# Schizosaccharomyces pombe Putative phospho-2-dehydro-3-deoxyheptonate aldolase (SPAC24H6.10c) [Q09755]

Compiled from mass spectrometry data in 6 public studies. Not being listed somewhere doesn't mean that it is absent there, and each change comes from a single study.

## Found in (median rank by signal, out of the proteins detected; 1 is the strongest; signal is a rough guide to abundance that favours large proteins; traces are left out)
cultured cells; rank 340 of 1800 (4 studies, 210 to 390)

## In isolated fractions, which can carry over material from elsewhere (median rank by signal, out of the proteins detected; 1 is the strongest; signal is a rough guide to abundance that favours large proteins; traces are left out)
cultured cells, culture medium; rank 760 of 2800 (1 study)

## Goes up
phosphate starvation for 12 h vs phosphate-replete medium — culture medium of Schizosaccharomyces pombe cells grown in defined synthetic medium for 12 h — 2.3-fold (n=3)

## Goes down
phosphate-free medium for 4 h vs before starvation — Schizosaccharomyces pombe whole-cell lysates — 1.5-fold
phosphate-free medium for 8 h vs before starvation — Schizosaccharomyces pombe whole-cell lysates — 2-fold
phosphate-free medium for 12 h vs before starvation — Schizosaccharomyces pombe whole-cell lysates — 2.2-fold
phosphate-free medium for 24 h vs before starvation — Schizosaccharomyces pombe whole-cell lysates — 2.9-fold